== RPS27A (Ubiquitin-ribosomal protein eS31 fusion protein) in Felis catus ==

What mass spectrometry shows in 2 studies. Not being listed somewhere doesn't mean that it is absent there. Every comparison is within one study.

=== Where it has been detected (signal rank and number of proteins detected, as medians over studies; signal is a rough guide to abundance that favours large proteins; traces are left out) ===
- brain  #600 of 1300 (1 study)
- renal cortex  #910 of 2600 (1 study)
- renal medulla  #930 of 2400 (1 study)